PA0250 (CBS domain-containing protein) in Pseudomonas aeruginosa

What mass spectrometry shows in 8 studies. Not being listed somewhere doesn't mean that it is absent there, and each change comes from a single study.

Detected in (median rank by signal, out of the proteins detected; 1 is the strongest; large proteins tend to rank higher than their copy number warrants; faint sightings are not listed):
  cultured cells [#650 of 3300 (6 studies, 370 to 1600)]
  cultured cells (Pseudomonas aeruginosa with Pseudomonas phage phiKZ) [#1600 of 2700 (1 study)]

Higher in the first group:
  oxaborole-resistant mutant 7 vs wild type [Pseudomonas aeruginosa cultured in LB medium to early stationary phase]: 1.6x (n=4)

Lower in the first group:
  piperacillin (4 h) vs untreated 4 h control [Pseudomonas aeruginosa clinical isolate LESB58 grown in cation-adjusted Mueller-Hinton broth]: 1.7x (n=4)